tagU, Polyisoprenyl-teichoic acid--peptidoglycan teichoic acid transferase TagU in Bacillus subtilis

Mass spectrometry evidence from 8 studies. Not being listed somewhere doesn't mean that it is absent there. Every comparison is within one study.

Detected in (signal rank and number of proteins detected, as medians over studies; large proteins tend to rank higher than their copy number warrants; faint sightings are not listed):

- pellicle biofilm; #690 of 2500 (1 study)
- cultured cells; #600 of 1700 (7 studies, 350 to 940)

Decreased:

- Bacillus subtilis 168 cells grown in LB; ymcA deletion vs (p)ppGpp0 parent, late exponential phase: 1.5x (n=4)